SEC61G Protein transport protein Sec61 subunit gamma in Gallus gallus

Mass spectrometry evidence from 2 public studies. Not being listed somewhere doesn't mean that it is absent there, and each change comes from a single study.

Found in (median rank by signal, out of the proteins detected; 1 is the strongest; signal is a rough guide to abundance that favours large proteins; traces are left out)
liver — #800 of 1200 (1 study)
chondrogenic micromass culture — #3100 of 5900 (1 study)

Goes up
chondrogenic micromass cultures from chicken embryonic limb bud chondroprogenitor cells | day 15 vs day 1 of chondrogenic culture | 2.1-fold (n=3)

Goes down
chondrogenic micromass cultures from chicken embryonic limb bud chondroprogenitor cells | day 6 vs day 1 of chondrogenic culture | 2.2-fold (n=3)